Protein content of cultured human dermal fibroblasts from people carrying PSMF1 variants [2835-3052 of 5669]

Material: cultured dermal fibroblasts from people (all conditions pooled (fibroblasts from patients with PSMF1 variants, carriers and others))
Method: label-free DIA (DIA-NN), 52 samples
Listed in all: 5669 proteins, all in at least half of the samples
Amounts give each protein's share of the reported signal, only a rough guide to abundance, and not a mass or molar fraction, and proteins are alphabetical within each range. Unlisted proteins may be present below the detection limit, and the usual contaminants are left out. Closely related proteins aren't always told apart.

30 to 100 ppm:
AACS
AARSD1
ABCC4
ABCF3
ACAT2
ACIN1
ACOX3
ADI1
AFG2A
AKR1B10
ALPL
AP1S2
APBB1
ARHGAP5
ARHGEF10
ARMC1
ARMCX1
B4GAT1
BABAM1
BABAM2
BAG6
BORCS5
BRCC3
BRIX1
C1QTNF5
CBX1
CCDC25
CD46
CDC42BPA
CDK6
CELF1
CES1P1
CHD4
CHKB
CHMP7
CHPF
CIAO1
CIAPIN1
COG1
COMMD10
CUL4A
CYP2U1
DBR1
DCAF7
DDRGK1
DDX21
DHX16
DNAJC1
DOCK5
DTD2
DUT
ECI1
EIF4E2
EIPR1
EMC6
EOGT
EPS8
ERGIC2
ETFDH
FEZ2
FILIP1L
FKBP14
FNBP1
GABARAP/GABARAPL1
GLA
GNE
GNPNAT1
GOLIM4
GOLPH3
GSPT2
GTPBP4
HARS2
HDAC4
HDAC7
HLA-H/HLA-A
HMOX1
HOOK3
HSPB6
HSPBP1
IFI35
INPPL1
IPO4
ITGA8
KRT19
LAMA4
LAMB1
LPGAT1
LSG1
LTBP4
LYRM4
MAN2C1
MAP2K4
MAPK9
MICAL2
MIOS
MOB3A
MOCOS
MOCS2
MON2
MOSPD2
MRPL39
MTMR1
MTR
MYBBP1A
MYCBP2
MYO5A
NADK2
NF2
NFIX
NFKB2
NIPSNAP3B/NIPSNAP3A
NMI
NT5DC1
NTPCR
NUDT4
NUMBL
NUP37
NUP62
OLFML3
OSGEP
PAM
PANK4
PC
PDE6D
PDXP
PELO
PFDN5
PGPEP1
PHF5A
PIK3R2
PIP4K2B
PIP5K1A
PIR
PKN2
PLIN2
PLSCR4
PPFIBP2
PPIF
PPIP5K2
PPP6R2
PRKAA2/PRKAA1
PRPF40A
PSMG1
PTGR2
PWP1
Uncharacterized protein FLJ45252 (Q6ZSR9)
QSOX1
RBM12
RBM25
REEP3
RELCH
RIDA
RNF114
RNF14
RNF213
RNF7
RRM2B
RWDD1
SAMD4A
SAMHD1
SCRIB
SCYL2
SEC24B
SEPTIN5
SERPINA10
SH3BP4
SIGMAR1
SLC27A4
SLMAP
SNRPB2
SNRPF
SNW1
SON
SPATS2L
STAT5A/STAT5B
STEAP3
STX17
SVEP1
SYAP1
SYVN1
TBC1D13
TBC1D24
TBCC
TBK1
TBL1XR1
TCAF1
TENM2
THUMPD1
TMEM192
TMEM50A
TP53BP1
TP53RK
TPBG
TPMT
TRA2A
TRAPPC2L
TRIM3
TSC22D1
TSPAN9
TTC9C
TTYH3
UBE2A
UBE2Q1
UCHL3
UFSP2
UNC119B
UQCR10
USP8
VPS33B
VPS39
VPS50
VPS53
WASH3P/WASH2P
WDR13
WDR26
WDR82
WNK1
YTHDF3